# Sus scrofa CILP – Cartilage intermediate layer protein 1

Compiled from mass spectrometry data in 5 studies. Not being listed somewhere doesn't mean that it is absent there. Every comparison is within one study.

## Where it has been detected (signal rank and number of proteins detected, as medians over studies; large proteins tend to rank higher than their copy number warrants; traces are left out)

  cartilage: no. 20 of 54 (1 study)
  blood plasma: no. 290 of 1000 (1 study)
  fermented sausage (Sus scrofa with Lactococcus lactis): no. 640 of 1900 (1 study)
  longissimus dorsi muscle: no. 3500 of 5100 (1 study)

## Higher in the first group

  skeletal muscle (tibialis cranialis) of 3.5-month-old pigs | Duchenne muscular dystrophy model (DMD exon 52 deletion) vs wild type | 13× (n=3)